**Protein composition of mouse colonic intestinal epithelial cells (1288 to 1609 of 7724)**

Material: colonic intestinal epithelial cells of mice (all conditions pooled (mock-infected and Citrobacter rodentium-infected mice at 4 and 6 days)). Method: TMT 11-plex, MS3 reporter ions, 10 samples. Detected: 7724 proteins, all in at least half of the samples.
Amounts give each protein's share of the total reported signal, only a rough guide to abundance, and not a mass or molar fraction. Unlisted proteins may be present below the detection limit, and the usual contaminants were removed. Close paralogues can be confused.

1288. Bcat2 (Branched-chain-amino-acid aminotransferase, mitochondrial) — 0.019%
1289. Rpl32 (Large ribosomal subunit protein eL32) — 0.019%
1290. Gclc (Glutamate--cysteine ligase catalytic subunit) — 0.019%
1291. Rai14 (Ankycorbin) — 0.019%
1292. H2ax (Histone H2AX) — 0.019%
1293. Khdrbs1 (KH domain-containing, RNA-binding, signal transduction-associated protein 1) — 0.019%
1294. Rbm12 (RNA-binding protein 12) — 0.019%
1295. Dido1 (Death-inducer obliterator 1) — 0.019%
1296. Gfus (GDP-L-fucose synthase) — 0.019%
1297. Smarcc1 (SWI/SNF complex subunit SMARCC1) — 0.019%
1298. Eif3h (Eukaryotic translation initiation factor 3 subunit H) — 0.019%
1299. Ppp4r3a (Serine/threonine-protein phosphatase 4 regulatory subunit 3A) — 0.019%
1300. Casd1 (N-acetylneuraminate (7)9-O-acetyltransferase) — 0.019%
1301. Copg2 (Coatomer subunit gamma-2) — 0.019%
1302. Atp6v1h (V-type proton ATPase subunit H) — 0.019%
1303. Snrpd2 (Small nuclear ribonucleoprotein Sm D2) — 0.019%
1304. Galnt1 (Polypeptide N-acetylgalactosaminyltransferase 1) — 0.019%
1305. Prdx4 (Peroxiredoxin-4) — 0.019%
1306. Dis3 (Exosome complex exonuclease RRP44) — 0.019%
1307. Eml4 (Echinoderm microtubule-associated protein-like 4) — 0.019%
1308. Yme1l1 (ATP-dependent zinc metalloprotease YME1L1) — 0.019%
1309. Thoc1 (THO complex subunit 1) — 0.019%
1310. Galnt5 (Polypeptide N-acetylgalactosaminyltransferase 5) — 0.019%
1311. Ptgfrn (Prostaglandin F2 receptor negative regulator) — 0.019%
1312. Itgav (Integrin alpha-V) — 0.019%
1313. Tbc1d2 (TBC1 domain family member 2A) — 0.019%
1314. Mtx2 (Metaxin-2) — 0.019%
1315. Ufsp2 (Ufm1-specific protease 2) — 0.019%
1316. Cab39 (Calcium-binding protein 39) — 0.019%
1317. Dhx30 (ATP-dependent RNA helicase DHX30) — 0.019%
1318. Clip2 (CAP-Gly domain-containing linker protein 2) — 0.019%
1319. Ca4 (Carbonic anhydrase 4) — 0.019%
1320. Tpm4 (Tropomyosin alpha-4 chain) — 0.019%
1321. Cyp2c55 (Cytochrome P450 2C55) — 0.019%
1322. Tpd52l2 (Tumor protein D54) — 0.019%
1323. Abr (Active breakpoint cluster region-related protein) — 0.019%
1324. Rps12 (Small ribosomal subunit protein eS12) — 0.019%
1325. Gls (Glutaminase kidney isoform, mitochondrial) — 0.019%
1326. Arhgap12 (Rho GTPase-activating protein 12) — 0.019%
1327. Oxnad1 (Oxidoreductase NAD-binding domain-containing protein 1) — 0.019%
1328. Baz2a (Bromodomain adjacent to zinc finger domain protein 2A) — 0.019%
1329. Hsd17b11 (Estradiol 17-beta-dehydrogenase 11) — 0.019%
1330. Clcc1 (Chloride channel CLIC-like protein 1) — 0.019%
1331. Exoc4 (Exocyst complex component 4) — 0.019%
1332. Scyl2 (SCY1-like protein 2) — 0.019%
1333. Gipc2 (PDZ domain-containing protein GIPC2) — 0.019%
1334. Carmil1 (F-actin-uncapping protein LRRC16A) — 0.019%
1335. Ndrg2 (Protein NDRG2) — 0.019%
1336. Rps8 (Small ribosomal subunit protein eS8) — 0.019%
1337. Stxbp2 (Syntaxin-binding protein 2) — 0.019%
1338. Mtif2 (Translation initiation factor IF-2, mitochondrial) — 0.019%
1339. Luc7l3 (Luc7-like protein 3) — 0.019%
1340. Ablim1 (Actin-binding LIM protein 1) — 0.019%
1341. Rad21 (Double-strand-break repair protein rad21 homolog) — 0.019%
1342. Arhgap17 (Rho GTPase-activating protein 17) — 0.019%
1343. Adh5 (Alcohol dehydrogenase class-3) — 0.019%
1344. Capn2 (Calpain-2 catalytic subunit) — 0.019%
1345. Patj (InaD-like protein) — 0.019%
1346. Rcc2 (Protein RCC2) — 0.019%
1347. Q91V76 (Ester hydrolase C11orf54 homolog) — 0.019%
1348. Abcb1a (ATP-dependent translocase ABCB1) — 0.019%
1349. Eif4g3 (Eukaryotic translation initiation factor 4 gamma 3) — 0.019%
1350. Mgat5 (Alpha-1,6-mannosylglycoprotein 6-beta-N-acetylglucosaminyltransferase A) — 0.019%
1351. Cul2 (Cullin-2) — 0.019%
1352. Rrp1b (Ribosomal RNA processing protein 1 homolog B) — 0.019%
1353. Septin2 (Septin-2) — 0.019%
1354. Ptprf (Receptor-type tyrosine-protein phosphatase F) — 0.019%
1355. Rars2 (Probable arginine--tRNA ligase, mitochondrial) — 0.019%
1356. Gna14 (Guanine nucleotide-binding protein subunit alpha-14) — 0.019%
1357. Xpo5 (Exportin-5) — 0.019%
1358. Ints3 (Integrator complex subunit 3) — 0.019%
1359. Bckdha (2-oxoisovalerate dehydrogenase subunit alpha, mitochondrial) — 0.019%
1360. Ndufb10 (NADH dehydrogenase [ubiquinone] 1 beta subcomplex subunit 10) — 0.019%
1361. Abcf3 (ATP-binding cassette sub-family F member 3) — 0.019%
1362. Pkp1 (Plakophilin-1) — 0.018%
1363. Sars1 (Serine--tRNA ligase, cytoplasmic) — 0.018%
1364. Specc1l (Cytospin-A) — 0.018%
1365. Ldlr (Low-density lipoprotein receptor) — 0.018%
1366. Syk (Tyrosine-protein kinase SYK) — 0.018%
1367. Ap1m2 (AP-1 complex subunit mu-2) — 0.018%
1368. Slc25a10 (Mitochondrial dicarboxylate carrier) — 0.018%
1369. Galnt12 (Polypeptide N-acetylgalactosaminyltransferase 12) — 0.018%
1370. Man1b1 (Endoplasmic reticulum mannosyl-oligosaccharide 1,2-alpha-mannosidase) — 0.018%
1371. Lig3 (DNA ligase 3) — 0.018%
1372. Sel1l (Protein sel-1 homolog 1) — 0.018%
1373. Nub1 (NEDD8 ultimate buster 1) — 0.018%
1374. Msh2 (DNA mismatch repair protein Msh2) — 0.018%
1375. Hexa (Beta-hexosaminidase subunit alpha) — 0.018%
1376. Fut8 (Alpha-(1,6)-fucosyltransferase) — 0.018%
1377. Tmx3 (Protein disulfide-isomerase TMX3) — 0.018%
1378. Twf1 (Twinfilin-1) — 0.018%
1379. Cyp20a1 (Cytochrome P450 20A1) — 0.018%
1380. Ndufb8 (NADH dehydrogenase [ubiquinone] 1 beta subcomplex subunit 8, mitochondrial) — 0.018%
1381. Cbx3 (Chromobox protein homolog 3) — 0.018%
1382. Plcd1 (1-phosphatidylinositol 4,5-bisphosphate phosphodiesterase delta-1) — 0.018%
1383. Ube2n (Ubiquitin-conjugating enzyme E2 N) — 0.018%
1384. Snw1 (SNW domain-containing protein 1) — 0.018%
1385. Lactb (Serine beta-lactamase-like protein LACTB, mitochondrial) — 0.018%
1386. Ndufs6 (NADH dehydrogenase [ubiquinone] iron-sulfur protein 6, mitochondrial) — 0.018%
1387. Hectd3 (E3 ubiquitin-protein ligase HECTD3) — 0.018%
1388. Heatr5b (HEAT repeat-containing protein 5B) — 0.018%
1389. Serhl (Serine hydrolase-like protein) — 0.018%
1390. Sri (Sorcin) — 0.018%
1391. Mfn2 (Mitofusin-2) — 0.018%
1392. Nufip2 (FMR1-interacting protein NUFIP2) — 0.018%
1393. Ociad2 (OCIA domain-containing protein 2) — 0.018%
1394. Efl1 (Elongation factor-like GTPase 1) — 0.018%
1395. Mcm5 (DNA replication licensing factor MCM5) — 0.018%
1396. Exosc10 (Exosome complex component 10) — 0.018%
1397. Exoc2 (Exocyst complex component 2) — 0.018%
1398. Nvl (Nuclear valosin-containing protein-like) — 0.018%
1399. Dars2 (Aspartate--tRNA ligase, mitochondrial) — 0.018%
1400. Ass1 (Argininosuccinate synthase) — 0.018%
1401. Setd2 (Histone-lysine N-methyltransferase SETD2) — 0.018%
1402. Gmps (GMP synthase [glutamine-hydrolyzing]) — 0.018%
1403. Nfs1 (Cysteine desulfurase) — 0.018%
1404. Cfb (Complement factor B) — 0.018%
1405. Sec61a1 (Protein transport protein Sec61 subunit alpha isoform 1) — 0.018%
1406. Coro1b (Coronin-1B) — 0.018%
1407. Sel1l3 (Protein sel-1 homolog 3) — 0.018%
1408. Eif4b (Eukaryotic translation initiation factor 4B) — 0.018%
1409. Prkag1 (5'-AMP-activated protein kinase subunit gamma-1) — 0.018%
1410. Plrg1 (Pleiotropic regulator 1) — 0.018%
1411. Txnl1 (Thioredoxin-like protein 1) — 0.018%
1412. Clpx (ATP-dependent clpX-like chaperone, mitochondrial) — 0.018%
1413. Pigt (GPI-anchor transamidase component PIGT) — 0.018%
1414. Gstt1 (Glutathione S-transferase theta-1) — 0.018%
1415. Mrpl50 (Large ribosomal subunit protein mL50) — 0.018%
1416. Fam83b (Protein FAM83B) — 0.018%
1417. Slc26a2 (Sulfate transporter) — 0.018%
1418. Washc5 (WASH complex subunit 5) — 0.018%
1419. Hnrnpd (Heterogeneous nuclear ribonucleoprotein D0) — 0.018%
1420. Aqr (RNA helicase aquarius) — 0.018%
1421. Rpa1 (Replication protein A 70 kDa DNA-binding subunit) — 0.018%
1422. Arih1 (E3 ubiquitin-protein ligase ARIH1) — 0.018%
1423. Nlrp6 (NACHT, LRR and PYD domains-containing protein 6) — 0.018%
1424. Pdpr (Pyruvate dehydrogenase phosphatase regulatory subunit, mitochondrial) — 0.018%
1425. Abcb7 (Iron-sulfur clusters transporter ABCB7, mitochondrial) — 0.018%
1426. Ccdc88c (Protein Daple) — 0.018%
1427. Aadac (Arylacetamide deacetylase) — 0.018%
1428. Nsfl1c (NSFL1 cofactor p47) — 0.018%
1429. Nup62 (Nuclear pore glycoprotein p62) — 0.018%
1430. Cox7c (Cytochrome c oxidase subunit 7C, mitochondrial) — 0.018%
1431. Rbm39 (RNA-binding protein 39) — 0.018%
1432. Sugt1 (Protein SGT1 homolog) — 0.018%
1433. Sec23b (Protein transport protein Sec23B) — 0.018%
1434. Seh1l (Nucleoporin SEH1) — 0.018%
1435. U2surp (U2 snRNP-associated SURP motif-containing protein) — 0.018%
1436. Esrp1 (Epithelial splicing regulatory protein 1) — 0.018%
1437. Lonp2 (Lon protease homolog 2, peroxisomal) — 0.018%
1438. Idi1 (Isopentenyl-diphosphate Delta-isomerase 1) — 0.018%
1439. Dync1i2 (Cytoplasmic dynein 1 intermediate chain 2) — 0.018%
1440. Snrnp40 (U5 small nuclear ribonucleoprotein 40 kDa protein) — 0.018%
1441. Tm9sf1 (Transmembrane 9 superfamily member 1) — 0.018%
1442. Rab18 (Ras-related protein Rab-18) — 0.018%
1443. Fdft1 (Squalene synthase) — 0.018%
1444. Mogs (Mannosyl-oligosaccharide glucosidase) — 0.018%
1445. Rsl1d1 (Ribosomal L1 domain-containing protein 1) — 0.018%
1446. P4ha1 (Prolyl 4-hydroxylase subunit alpha-1) — 0.018%
1447. Fech (Ferrochelatase, mitochondrial) — 0.018%
1448. Snx2 (Sorting nexin-2) — 0.018%
1449. Fahd1 (Oxaloacetate tautomerase FAHD1, mitochondrial) — 0.018%
1450. Utp15 (U3 small nucleolar RNA-associated protein 15 homolog) — 0.018%
1451. Morc3 (MORC family CW-type zinc finger protein 3) — 0.018%
1452. Dhx36 (ATP-dependent DNA/RNA helicase DHX36) — 0.018%
1453. Tbc1d15 (TBC1 domain family member 15) — 0.018%
1454. Acox3 (Peroxisomal acyl-coenzyme A oxidase 3) — 0.018%
1455. Rfk (Riboflavin kinase) — 0.017%
1456. Fkbp8 (Peptidyl-prolyl cis-trans isomerase FKBP8) — 0.017%
1457. Prmt1 (Protein arginine N-methyltransferase 1) — 0.017%
1458. Gpd1l (Glycerol-3-phosphate dehydrogenase 1-like protein) — 0.017%
1459. Mrps35 (Small ribosomal subunit protein mS35) — 0.017%
1460. Spag9 (C-Jun-amino-terminal kinase-interacting protein 4) — 0.017%
1461. Taok3 (Serine/threonine-protein kinase TAO3) — 0.017%
1462. Ptma (Prothymosin alpha) — 0.017%
1463. Tjp3 (Tight junction protein ZO-3) — 0.017%
1464. Psme3 (Proteasome activator complex subunit 3) — 0.017%
1465. Ech1 (Delta(3,5)-Delta(2,4)-dienoyl-CoA isomerase, mitochondrial) — 0.017%
1466. Ephx1 (Epoxide hydrolase 1) — 0.017%
1467. Safb (Scaffold attachment factor B1) — 0.017%
1468. St6galnac6 (Alpha-N-acetylgalactosaminide alpha-2,6-sialyltransferase 6) — 0.017%
1469. Rbm28 (RNA-binding protein 28) — 0.017%
1470. Lnpep (Leucyl-cystinyl aminopeptidase) — 0.017%
1471. Vps33b (Vacuolar protein sorting-associated protein 33B) — 0.017%
1472. Tsg101 (Tumor susceptibility gene 101 protein) — 0.017%
1473. Psmb8 (Proteasome subunit beta type-8) — 0.017%
1474. Vps18 (Vacuolar protein sorting-associated protein 18 homolog) — 0.017%
1475. Nedd4 (E3 ubiquitin-protein ligase NEDD4) — 0.017%
1476. Raly (RNA-binding protein Raly) — 0.017%
1477. Dnajc11 (DnaJ homolog subfamily C member 11) — 0.017%
1478. Psmb4 (Proteasome subunit beta type-4) — 0.017%
1479. Nnt (NAD(P) transhydrogenase, mitochondrial) — 0.017%
1480. Ctcf (Transcriptional repressor CTCF) — 0.017%
1481. Sun1 (SUN domain-containing protein 1) — 0.017%
1482. Mical1 ([F-actin]-monooxygenase MICAL1) — 0.017%
1483. Rif1 (Telomere-associated protein RIF1) — 0.017%
1484. Acta2 (Actin, aortic smooth muscle) — 0.017%
1485. Tdrd7 (Tudor domain-containing protein 7) — 0.017%
1486. Ilf2 (Interleukin enhancer-binding factor 2) — 0.017%
1487. Asl (Argininosuccinate lyase) — 0.017%
1488. Pals2 (Protein PALS2) — 0.017%
1489. Usp15 (Ubiquitin carboxyl-terminal hydrolase 15) — 0.017%
1490. B4galnt1 (Beta-1,4 N-acetylgalactosaminyltransferase 1) — 0.017%
1491. Fgd4 (FYVE, RhoGEF and PH domain-containing protein 4) — 0.017%
1492. Srprb (Signal recognition particle receptor subunit beta) — 0.017%
1493. Nfkb1 (Nuclear factor NF-kappa-B p105 subunit) — 0.017%
1494. Atp2c2 (Calcium-transporting ATPase type 2C member 2) — 0.017%
1495. Arhgef5 (Rho guanine nucleotide exchange factor 5) — 0.017%
1496. Tmtc3 (Protein O-mannosyl-transferase TMTC3) — 0.017%
1497. Fnbp1l (Formin-binding protein 1-like) — 0.017%
1498. Inppl1 (Phosphatidylinositol 3,4,5-trisphosphate 5-phosphatase 2) — 0.017%
1499. Ubr2 (E3 ubiquitin-protein ligase UBR2) — 0.017%
1500. Lamc2 (Laminin subunit gamma-2) — 0.017%
1501. Erbb3 (Receptor tyrosine-protein kinase erbB-3) — 0.017%
1502. Ccdc93 (Coiled-coil domain-containing protein 93) — 0.017%
1503. Mesd (LRP chaperone MESD) — 0.017%
1504. Ndufaf2 (NADH dehydrogenase [ubiquinone] 1 alpha subcomplex assembly factor 2) — 0.017%
1505. Rps20 (Small ribosomal subunit protein uS10) — 0.017%
1506. Prpf4 (U4/U6 small nuclear ribonucleoprotein Prp4) — 0.017%
1507. Ash2l (Set1/Ash2 histone methyltransferase complex subunit ASH2) — 0.017%
1508. Hells (Lymphocyte-specific helicase) — 0.017%
1509. Lamb3 (Laminin subunit beta-3) — 0.017%
1510. Snx9 (Sorting nexin-9) — 0.017%
1511. Atxn2l (Ataxin-2-like protein) — 0.017%
1512. Cotl1 (Coactosin-like protein) — 0.017%
1513. Dip2b (Disco-interacting protein 2 homolog B) — 0.017%
1514. Psmd5 (26S proteasome non-ATPase regulatory subunit 5) — 0.017%
1515. Ern2 (Serine/threonine-protein kinase/endoribonuclease IRE2) — 0.017%
1516. Dbi (Acyl-CoA-binding protein) — 0.017%
1517. Ttc39a (Tetratricopeptide repeat protein 39A) — 0.017%
1518. Ano1 (Anoctamin-1) — 0.017%
1519. Ptges2 (Prostaglandin E synthase 2) — 0.017%
1520. Acsl4 (Long-chain-fatty-acid--CoA ligase 4) — 0.017%
1521. Pcna (Proliferating cell nuclear antigen) — 0.017%
1522. Slc38a10 (Solute carrier family 38 member 10) — 0.017%
1523. Stk38 (Serine/threonine-protein kinase 38) — 0.017%
1524. Tmem43 (Transmembrane protein 43) — 0.017%
1525. Pklr (Pyruvate kinase PKLR) — 0.017%
1526. Xrcc6 (X-ray repair cross-complementing protein 6) — 0.017%
1527. Acot8 (Acyl-coenzyme A thioesterase 8) — 0.017%
1528. Hibadh (3-hydroxyisobutyrate dehydrogenase, mitochondrial) — 0.017%
1529. Otc (Ornithine transcarbamylase, mitochondrial) — 0.017%
1530. Pfas (Phosphoribosylformylglycinamidine synthase) — 0.017%
1531. Polr1a (DNA-directed RNA polymerase I subunit RPA1) — 0.017%
1532. Psmb2 (Proteasome subunit beta type-2) — 0.017%
1533. Nucb2 (Nucleobindin-2) — 0.017%
1534. Ppm1a (Protein phosphatase 1A) — 0.017%
1535. Ythdc2 (3'-5' RNA helicase YTHDC2) — 0.017%
1536. Fam136a (Protein FAM136A) — 0.017%
1537. Slc3a2 (Amino acid transporter heavy chain SLC3A2) — 0.017%
1538. Hccs (Holocytochrome c-type synthase) — 0.017%
1539. Magi3 (Membrane-associated guanylate kinase, WW and PDZ domain-containing protein 3) — 0.017%
1540. Uchl5 (Ubiquitin carboxyl-terminal hydrolase isozyme L5) — 0.017%
1541. Mrps15 (Small ribosomal subunit protein uS15m) — 0.017%
1542. Prkaa2 (5'-AMP-activated protein kinase catalytic subunit alpha-2) — 0.017%
1543. Bcl2l14 (Apoptosis facilitator Bcl-2-like protein 14) — 0.017%
1544. Kif13a (Kinesin-like protein KIF13A) — 0.017%
1545. Abca1 (Phospholipid-transporting ATPase ABCA1) — 0.017%
1546. Rab2a (Ras-related protein Rab-2A) — 0.017%
1547. Prkab1 (5'-AMP-activated protein kinase subunit beta-1) — 0.017%
1548. Entpd5 (Ectonucleoside triphosphate diphosphohydrolase 5) — 0.017%
1549. Slc25a20 (Mitochondrial carnitine/acylcarnitine carrier protein) — 0.017%
1550. Cops3 (COP9 signalosome complex subunit 3) — 0.017%
1551. Utp4 (U3 small nucleolar RNA-associated protein 4 homolog) — 0.017%
1552. Ddx39b (Spliceosome RNA helicase Ddx39b) — 0.017%
1553. Tap1 (Antigen peptide transporter 1) — 0.017%
1554. Rpl27a (Large ribosomal subunit protein uL15) — 0.017%
1555. Dek (Protein DEK) — 0.017%
1556. Pnn (Pinin) — 0.017%
1557. Anxa8 (Annexin A8) — 0.017%
1558. Apeh (Acylamino-acid-releasing enzyme) — 0.017%
1559. Snx4 (Sorting nexin-4) — 0.017%
1560. Sptlc1 (Serine palmitoyltransferase 1) — 0.017%
1561. Ankrd17 (Ankyrin repeat domain-containing protein 17) — 0.017%
1562. Cep170b (Centrosomal protein of 170 kDa protein B) — 0.017%
1563. Acap2 (Arf-GAP with coiled-coil, ANK repeat and PH domain-containing protein 2) — 0.017%
1564. Dhx32 (Putative pre-mRNA-splicing factor ATP-dependent RNA helicase DHX32) — 0.017%
1565. Qrsl1 (Glutamyl-tRNA(Gln) amidotransferase subunit A, mitochondrial) — 0.017%
1566. Grpel1 (GrpE protein homolog 1, mitochondrial) — 0.017%
1567. Naxd (ATP-dependent (S)-NAD(P)H-hydrate dehydratase) — 0.017%
1568. Ero1a (ERO1-like protein alpha) — 0.017%
1569. Zcchc8 (Zinc finger CCHC domain-containing protein 8) — 0.017%
1570. Scyl1 (N-terminal kinase-like protein) — 0.017%
1571. Vrk1 (Serine/threonine-protein kinase VRK1) — 0.017%
1572. Mon2 (Protein MON2 homolog) — 0.017%
1573. Gda (Guanine deaminase) — 0.017%
1574. Xrn1 (5'-3' exoribonuclease 1) — 0.017%
1575. Itgb2 (Integrin beta-2) — 0.016%
1576. Ddx19a (ATP-dependent RNA helicase DDX19A) — 0.016%
1577. Zc3h18 (Zinc finger CCCH domain-containing protein 18) — 0.016%
1578. Ecsit (Evolutionarily conserved signaling intermediate in Toll pathway, mitochondrial) — 0.016%
1579. Akr1a1 (Aldo-keto reductase family 1 member A1) — 0.016%
1580. Hdgf (Hepatoma-derived growth factor) — 0.016%
1581. Sfxn1 (Sideroflexin-1) — 0.016%
1582. B2m (Beta-2-microglobulin) — 0.016%
1583. Fam3b (Protein FAM3B) — 0.016%
1584. Rnf31 (E3 ubiquitin-protein ligase RNF31) — 0.016%
1585. Sipa1l1 (Signal-induced proliferation-associated 1-like protein 1) — 0.016%
1586. Tnc (Tenascin) — 0.016%
1587. Gpd1 (Glycerol-3-phosphate dehydrogenase [NAD(+)], cytoplasmic) — 0.016%
1588. Pak1 (Serine/threonine-protein kinase PAK 1) — 0.016%
1589. Scrib (Protein scribble homolog) — 0.016%
1590. Gbp2 (Guanylate-binding protein 2) — 0.016%
1591. Bzw1 (eIF5-mimic protein 2) — 0.016%
1592. Alcam (CD166 antigen) — 0.016%
1593. Cyb5a (Cytochrome b5) — 0.016%
1594. Picalm (Phosphatidylinositol-binding clathrin assembly protein) — 0.016%
1595. Bub3 (Mitotic checkpoint protein BUB3) — 0.016%
1596. Rps14 (Small ribosomal subunit protein uS11) — 0.016%
1597. Mpp1 (55 kDa erythrocyte membrane protein) — 0.016%
1598. Utp14a (U3 small nucleolar RNA-associated protein 14 homolog A) — 0.016%
1599. Psma4 (Proteasome subunit alpha type-4) — 0.016%
1600. Syap1 (Synapse-associated protein 1) — 0.016%
1601. C1galt1c1 (C1GALT1-specific chaperone 1) — 0.016%
1602. Rae1 (mRNA export factor) — 0.016%
1603. Tgtp1 (T-cell-specific guanine nucleotide triphosphate-binding protein 1) — 0.016%
1604. Eif6 (Eukaryotic translation initiation factor 6) — 0.016%
1605. Cox6c (Cytochrome c oxidase subunit 6C) — 0.016%
1606. Dnajb1 (DnaJ homolog subfamily B member 1) — 0.016%
1607. Ints4 (Integrator complex subunit 4) — 0.016%
1608. Mcm7 (DNA replication licensing factor MCM7) — 0.016%
1609. Clcn2 (Chloride channel protein 2) — 0.016%